# grpE Protein GrpE, Bordetella pertussis

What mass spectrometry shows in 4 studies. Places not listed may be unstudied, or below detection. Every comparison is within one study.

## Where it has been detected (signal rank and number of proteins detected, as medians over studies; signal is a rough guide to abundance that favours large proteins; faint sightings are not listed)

- cultured cells  #270 of 1500 (4 studies, 29 to 590)

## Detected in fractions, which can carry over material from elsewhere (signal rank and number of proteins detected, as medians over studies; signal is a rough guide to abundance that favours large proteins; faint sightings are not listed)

- cultured cells, culture medium  #84 of 710 (1 study)

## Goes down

- hfq deletion vs wild type, both in iron-replete medium [Bordetella pertussis Tohama I cultured in Steiner-Scholte medium]: 1.7× (n=4)
- hfq deletion vs wild type, both in iron-depleted medium [Bordetella pertussis Tohama I cultured in Steiner-Scholte medium]: quantified only in WT iron-depleted (n=4)
- iron-depleted vs iron-replete medium, hfq mutant [Bordetella pertussis Tohama I cultured in Steiner-Scholte medium]: quantified only in hfq mutant iron-replete (n=4)